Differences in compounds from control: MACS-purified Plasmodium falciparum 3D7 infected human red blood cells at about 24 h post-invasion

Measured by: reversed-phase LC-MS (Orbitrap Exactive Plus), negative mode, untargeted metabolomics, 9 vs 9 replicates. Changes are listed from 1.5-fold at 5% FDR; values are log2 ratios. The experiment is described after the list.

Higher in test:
• NADPH [+1.2]
• Pyroglutamic acid [+0.8]
• Hexose [+0.8]
• CDP-ethanolamine [+0.6]
• N-Carbamoylaspartic acid [+0.6]
• Ribose [+0.6]

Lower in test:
• Pro-Asp [-2.4]
• Pro-Val-Asn-Phe [-2.4]
• Pro-Glu [-2.3]
• Pro-Glu-Glu [-2.3]
• Pro-Glu-Glu-Lys [-2.1]
• N-Acetylornithine [-2.0]
• Pipecolic acid [-0.8]

The two groups: 8TTE vs DMSO control. 8TTE is a mixture of eight triterpenic esters from the twigs of Keetia leucantha, a plant used in traditional medicine in Benin. It is reported to inhibit PfA-M17, a parasite aminopeptidase that releases amino acids from peptides left by hemoglobin digestion. Purified red blood cells infected with trophozoite-stage P. falciparum 3D7 were treated with 8TTE at ten times its IC50 or with DMSO for 2.5 hours, and polar metabolites were measured by LC-MS.

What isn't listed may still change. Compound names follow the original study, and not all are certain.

The strongest decreases are short proline-containing peptides; Pro-Val-Asn-Phe matches a stretch of hemoglobin alpha chain, pointing to disrupted hemoglobin catabolism. Artemisinin produces a very similar pattern. NADPH, which rises 2.4-fold, is a low-abundance and labile metabolite. The nine replicates per group are technical repeats, apparently three sets of three, rather than nine independent cultures.